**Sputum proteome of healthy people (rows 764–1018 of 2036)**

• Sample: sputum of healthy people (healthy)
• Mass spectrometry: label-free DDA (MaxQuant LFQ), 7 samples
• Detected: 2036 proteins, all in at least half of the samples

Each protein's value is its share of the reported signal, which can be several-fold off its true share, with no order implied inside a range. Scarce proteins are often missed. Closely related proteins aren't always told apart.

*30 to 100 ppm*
Gene	Protein id	Description
ABCD3	P28288	ATP-binding cassette sub-family D member 3
ACAT2	Q9BWD1	Acetyl-CoA acetyltransferase, cytosolic
ACLY	P53396	ATP-citrate synthase
ACO2	Q99798	Aconitate hydratase, mitochondrial
ACOX1	Q15067	Peroxisomal acyl-coenzyme A oxidase 1
ACOX3	O15254	Peroxisomal acyl-coenzyme A oxidase 3
ACP3	P15309	Prostatic acid phosphatase
AKR1C2/AKR1C1	P52895	Aldo-keto reductase family 1 member C2
AKR7A2	O43488	Aflatoxin B1 aldehyde reductase member 2
ALDOC	P09972	Fructose-bisphosphate aldolase C
ALOX15	P16050	Polyunsaturated fatty acid lipoxygenase ALOX15
ANG	P03950	Angiogenin
ANP32A	P39687	Acidic leucine-rich nuclear phosphoprotein 32 family member A
ANPEP	P15144	Aminopeptidase N
ANXA7	P20073	Annexin A7
AP2A1	O95782	AP-2 complex subunit alpha-1
APEH	P13798	Acylamino-acid-releasing enzyme
APOE	P02649	Apolipoprotein E
ARCN1	P48444	Coatomer subunit delta
ARL6IP5	O75915	PRA1 family protein 3
ARL8B	Q9NVJ2	ADP-ribosylation factor-like protein 8B
ARPC1A	Q92747	Actin-related protein 2/3 complex subunit 1A
ATIC	P31939	Bifunctional purine biosynthesis protein ATIC
ATL3	Q6DD88	Atlastin-3
ATP5F1D	P30049	ATP synthase F(1) complex subunit delta, mitochondrial
ATP5MG	O75964	ATP synthase F(0) complex subunit g, mitochondrial
ATP5PB	P24539	ATP synthase peripheral stalk subunit b, mitochondrial
ATP5PD	O75947	ATP synthase peripheral stalk subunit d, mitochondrial
ATP6V0D1	P61421	V-type proton ATPase subunit d 1
ATP6V1B2	P21281	V-type proton ATPase subunit B, brain isoform
ATRN	O75882	Attractin
BASP1	P80723	Brain acid soluble protein 1
BLVRB	P30043	Flavin reductase (NADPH)
C1QBP	Q07021	Complement component 1 Q subcomponent-binding protein, mitochondrial
CALML5	Q9NZT1	Calmodulin-like protein 5
CANT1	Q8WVQ1	Soluble calcium-activated nucleotidase 1
CBR3	O75828	Carbonyl reductase [NADPH] 3
CCT5	P48643	T-complex protein 1 subunit epsilon
CCT7	Q99832	T-complex protein 1 subunit eta
CD47	Q08722	Leukocyte surface antigen CD47
CDC37	Q16543	Hsp90 co-chaperone Cdc37
CHI3L1	P36222	Chitinase-3-like protein 1
CHID1	Q9BWS9	Chitinase domain-containing protein 1
CHIT1	Q13231	Chitotriosidase-1
CHMP4B	Q9H444	Charged multivesicular body protein 4b
CKAP4	Q07065	Cytoskeleton-associated protein 4
CLEC3B	P05452	Tetranectin
COL6A1	P12109	Collagen alpha-1(VI) chain
COPB2	P35606	Coatomer subunit beta'
CPD	O75976	Carboxypeptidase D
CPPED1	Q9BRF8	Serine/threonine-protein phosphatase CPPED1
CTBS	Q01459	Di-N-acetylchitobiase
CTNNB1	P35222	Catenin beta-1
CTNND1	O60716	Catenin delta-1
CTSS	P25774	Cathepsin S
CTSZ	Q9UBR2	Cathepsin Z
CTTN	Q14247	Src substrate cortactin
CYFIP2	Q96F07	Cytoplasmic FMR1-interacting protein 2
CYRIB	Q9NUQ9	CYFIP-related Rac1 interactor B
DARS1	P14868	Aspartate--tRNA ligase, cytoplasmic
DBNL	Q9UJU6	Drebrin-like protein
DCTN2	Q13561	Dynactin subunit 2
DDOST	P39656	Dolichyl-diphosphooligosaccharide--protein glycosyltransferase 48 kDa subunit
DDT/DDTL	P30046	D-dopachrome decarboxylase
DDX17	Q92841	Probable ATP-dependent RNA helicase DDX17
DDX39B	Q13838	Spliceosome RNA helicase DDX39B
DGKA	P23743	Diacylglycerol kinase alpha
DNAJB9	Q9UBS3	DnaJ homolog subfamily B member 9
DNER	Q8NFT8	Delta and Notch-like epidermal growth factor-related receptor
DNM1L	O00429	Dynamin-1-like protein
DNM2	P50570	Dynamin-2
DPP7	Q9UHL4	Dipeptidyl peptidase 2
DYNLL1/DYNLL2	P63167	Dynein light chain 1, cytoplasmic
EHD4	Q9H223	EH domain-containing protein 4
EIF2S1	P05198	Eukaryotic translation initiation factor 2 subunit 1
EIF3L	Q9Y262	Eukaryotic translation initiation factor 3 subunit L
EIF4H	Q15056	Eukaryotic translation initiation factor 4H
ELOB	Q15370	Elongin-B
ERP44	Q9BS26	Endoplasmic reticulum resident protein 44
ETHE1	O95571	Persulfide dioxygenase ETHE1, mitochondrial
FDPS	P14324	Farnesyl pyrophosphate synthase
FKBP1A	P62942	Peptidyl-prolyl cis-trans isomerase FKBP1A
FKBP5	Q13451	Peptidyl-prolyl cis-trans isomerase FKBP5
FLII	Q13045	Protein flightless-1 homolog
FTH1	P02794	Ferritin heavy chain
FURIN	P09958	Furin
GCNT3	O95395	Beta-1,3-galactosyl-O-glycosyl-glycoprotein beta-1,6-N-acetylglucosaminyltransferase 3
GDI1	P31150	Rab GDP dissociation inhibitor alpha
GET3	O43681	ATPase GET3
GGH	Q92820	Gamma-glutamyl hydrolase
GLO1	Q04760	Lactoylglutathione lyase
GLOD4	Q9HC38	Glyoxalase domain-containing protein 4
GMFG	O60234	Glia maturation factor gamma
GNAQ	P50148	Guanine nucleotide-binding protein G(q) subunit alpha
GOT2	P00505	Aspartate aminotransferase, mitochondrial
GPNMB	Q14956	Transmembrane glycoprotein NMB
GPX1	P07203	Glutathione peroxidase 1
GSR	P00390	Glutathione reductase, mitochondrial
GYG1	P46976	Glycogenin-1
HK1	P19367	Hexokinase-1
HM13	Q8TCT9	Signal peptide peptidase
HNRNPAB	Q99729	Heterogeneous nuclear ribonucleoprotein A/B
HNRNPU	Q00839	Heterogeneous nuclear ribonucleoprotein U
HRG	P04196	Histidine-rich glycoprotein
HSD17B12	Q53GQ0	Very-long-chain 3-oxoacyl-CoA reductase
HSD17B4	P51659	Peroxisomal multifunctional enzyme type 2
HSPA4L	O95757	Heat shock 70 kDa protein 4L
HSPA9	P38646	Stress-70 protein, mitochondrial
HSPH1	Q92598	Heat shock protein 105 kDa
IDE	P14735	Insulin-degrading enzyme
IGFBP2	P18065	Insulin-like growth factor-binding protein 2
IGFBP7	Q16270	Insulin-like growth factor-binding protein 7
IGHV3-43D/IGHV3-9	P0DP04	Immunoglobulin heavy variable 3-43D
IGKV1-6	A0A0C4DH72	Immunoglobulin kappa variable 1-6
IGKV2-28/IGKV2D-28	A0A075B6P5	Immunoglobulin kappa variable 2-28
IMMT	Q16891	MICOS complex subunit MIC60
ITIH1	P19827	Inter-alpha-trypsin inhibitor heavy chain H1
ITLN1	Q8WWA0	Intelectin-1
KIF5B	P33176	Kinesin-1 heavy chain
KLK6	Q92876	Kallikrein-6
KLKB1	P03952	Plasma kallikrein
KPRP	Q5T749	Keratinocyte proline-rich protein
KRT7	P08729	Keratin, type II cytoskeletal 7
LPCAT2	Q7L5N7	Lysophosphatidylcholine acyltransferase 2
LY6D	Q14210	Lymphocyte antigen 6D
MAL2	Q969L2	Protein MAL2
MAP2K3	P46734	Dual specificity mitogen-activated protein kinase kinase 3
MFSD10	Q14728	Major facilitator superfamily domain-containing protein 10
MGLL	Q99685	Monoglyceride lipase
MMP10	P09238	Stromelysin-2
MMP8	P22894	Neutrophil collagenase
MPDU1	O75352	Mannose-P-dolichol utilization defect 1 protein
MTAP	Q13126	S-methyl-5'-thioadenosine phosphorylase
MTCH2	Q9Y6C9	Mitochondrial carrier homolog 2
MUC1	P15941	Mucin-1
MYL1	P05976	Myosin light chain 1/3, skeletal muscle isoform
MYO6	Q9UM54	Unconventional myosin-VI
NCF1/NCF1B/NCF1C	P14598	Neutrophil cytosol factor 1
NCF2	P19878	Neutrophil cytosol factor 2
NCF4	Q15080	Neutrophil cytosol factor 4
NDRG1	Q92597	Protein NDRG1
NDRG2	Q9UN36	Protein NDRG2
NDUFS1	P28331	NADH-ubiquinone oxidoreductase 75 kDa subunit, mitochondrial
NDUFV1	P49821	NADH dehydrogenase [ubiquinone] flavoprotein 1, mitochondrial
NLRX1	Q86UT6	NLR family member X1
NSF	P46459	Vesicle-fusing ATPase
NT5C2	P49902	Cytosolic purine 5'-nucleotidase
NUTF2	P61970	Nuclear transport factor 2
OGDH	Q02218	2-oxoglutarate dehydrogenase complex component E1
OLFM4	Q6UX06	Olfactomedin-4
OTUB1	Q96FW1	Ubiquitin thioesterase OTUB1
PADI1	Q9ULC6	Protein-arginine deiminase type-1
PADI2	Q9Y2J8	Protein-arginine deiminase type-2
PAFAH1B1	P43034	Platelet-activating factor acetylhydrolase IB subunit beta
PARK7	Q99497	Parkinson disease protein 7
PCMT1	P22061	Protein-L-isoaspartate(D-aspartate) O-methyltransferase
PDLIM1	O00151	PDZ and LIM domain protein 1
PDLIM2	Q96JY6	PDZ and LIM domain protein 2
PDLIM5	Q96HC4	PDZ and LIM domain protein 5
PEBP4	Q96S96	Phosphatidylethanolamine-binding protein 4
PFKL	P17858	ATP-dependent 6-phosphofructokinase, liver type
PFKP	Q01813	ATP-dependent 6-phosphofructokinase, platelet type
PGLYRP1	O75594	Peptidoglycan recognition protein 1
PGM1	P36871	Phosphoglucomutase-1
PHB2	Q99623	Prohibitin-2
PHGDH	O43175	D-3-phosphoglycerate dehydrogenase
PLBD1	Q6P4A8	Phospholipase B-like 1
PLG	P00747	Plasminogen
PPA1	Q15181	Inorganic pyrophosphatase
PPIC	P45877	Peptidyl-prolyl cis-trans isomerase C
PPP1R7	Q15435	Protein phosphatase 1 regulatory subunit 7
PRKAR2A	P13861	cAMP-dependent protein kinase type II-alpha regulatory subunit
PRKDC	P78527	DNA-dependent protein kinase catalytic subunit
PRXL2A	Q9BRX8	Peroxiredoxin-like 2A
PSMA1	P25786	Proteasome subunit alpha type-1
PSMA5	P28066	Proteasome subunit alpha type-5
PSMA6	P60900	Proteasome subunit alpha type-6
PSMB3	P49720	Proteasome subunit beta type-3
PSMC2	P35998	26S proteasome regulatory subunit 7
PSMC3	P17980	26S proteasome regulatory subunit 6A
PSMC6	P62333	26S proteasome regulatory subunit 10B
PSMD1	Q99460	26S proteasome non-ATPase regulatory subunit 1
PSMD11	O00231	26S proteasome non-ATPase regulatory subunit 11
PSMD3	O43242	26S proteasome non-ATPase regulatory subunit 3
PSMD5	Q16401	26S proteasome non-ATPase regulatory subunit 5
PTBP1	P26599	Polypyrimidine tract-binding protein 1
PTGES3	Q15185	Prostaglandin E synthase 3
PTGR1	Q14914	Prostaglandin reductase 1
PTGS2	P35354	Prostaglandin G/H synthase 2
PYGB	P11216	Glycogen phosphorylase, brain form
QPCT	Q16769	Glutaminyl-peptide cyclotransferase
RAB14	P61106	Ras-related protein Rab-14
RAB3D	O95716	Ras-related protein Rab-3D
RAD23B	P54727	UV excision repair protein RAD23 homolog B
RANBP1	P43487	Ran-specific GTPase-activating protein
RBM47	A0AV96	RNA-binding protein 47
RBP4	P02753	Retinol-binding protein 4
RHOG	P84095	Rho-related GTP-binding protein RhoG
RO60	P10155	RNA-binding protein RO60
RPL13A/RPL13AP3	P40429	Large ribosomal subunit protein uL13
RPL18A	Q02543	Large ribosomal subunit protein eL20
RPL19	P84098	Large ribosomal subunit protein eL19
RPL23	P62829	Large ribosomal subunit protein uL14
RPL27	P61353	Large ribosomal subunit protein eL27
RPL5	P46777	Large ribosomal subunit protein uL18
RPL8	P62917	Large ribosomal subunit protein uL2
RPN2	P04844	Dolichyl-diphosphooligosaccharide--protein glycosyltransferase subunit 2
RPS21	P63220	Small ribosomal subunit protein eS21
RPS28	P62857	Small ribosomal subunit protein eS28
SAR1A	Q9NR31	Small COPII coat GTPase SAR1A
SARS1	P49591	Serine--tRNA ligase, cytoplasmic
SBSN	Q6UWP8	Suprabasin
SCIN	Q9Y6U3	Scinderin
SCP2	P22307	Sterol carrier protein 2
SDF4	Q9BRK5	45 kDa calcium-binding protein
SELENBP1	Q13228	Methanethiol oxidase
SERPINB4	P48594	Serpin B4
SERPINF2	P08697	Alpha-2-antiplasmin
SIL1	Q9H173	Nucleotide exchange factor SIL1
SLC25A13	Q9UJS0	Electrogenic aspartate/glutamate antiporter SLC25A13, mitochondrial
SLC25A6	P12236	ADP/ATP translocase 3
SLC3A2	P08195	Amino acid transporter heavy chain SLC3A2
SLK	Q9H2G2	STE20-like serine/threonine-protein kinase
SNRPD3	P62318	Small nuclear ribonucleoprotein Sm D3
SOD2	P04179	Superoxide dismutase [Mn], mitochondrial
SORD	Q00796	Sorbitol dehydrogenase
SORT1	Q99523	Sortilin
SRI	P30626	Sorcin
SRPRB	Q9Y5M8	Signal recognition particle receptor subunit beta
SRSF3	P84103	Serine/arginine-rich splicing factor 3
ST13/ST13P5/ST13P4	P50502	Hsc70-interacting protein
STIM1	Q13586	Stromal interaction molecule 1
STOML2	Q9UJZ1	Stomatin-like protein 2, mitochondrial
STX7	O15400	Syntaxin-7
SUB1	P53999	Activated RNA polymerase II transcriptional coactivator p15
TARS1	P26639	Threonine--tRNA ligase 1, cytoplasmic
TGM2	P21980	Protein-glutamine gamma-glutamyltransferase 2
TMPO	P42167	Lamina-associated polypeptide 2, isoforms beta/gamma
TNFSF12/TNFSF13	O43508	Tumor necrosis factor ligand superfamily member 12
TPM4	P67936	Tropomyosin alpha-4 chain
TPR	P12270	Nucleoprotein TPR
TSN	Q15631	Translin
TSPO	P30536	Translocator protein
TTLL12	Q14166	Tubulin--tyrosine ligase-like protein 12
TWF2	Q6IBS0	Twinfilin-2
TXNDC5	Q8NBS9	Thioredoxin domain-containing protein 5
TXNL1	O43396	Thioredoxin-like protein 1
UBE2V1	Q13404	Ubiquitin-conjugating enzyme E2 variant 1
UCHL3	P15374	Ubiquitin carboxyl-terminal hydrolase isozyme L3
UFD1	Q92890	Ubiquitin recognition factor in ER-associated degradation protein 1
UNC45A	Q9H3U1	Protein unc-45 homolog A
USP14	P54578	Ubiquitin carboxyl-terminal hydrolase 14
VILL	O15195	Villin-like protein
YARS1	P54577	Tyrosine--tRNA ligase, cytoplasmic
YWHAH	Q04917	14-3-3 protein eta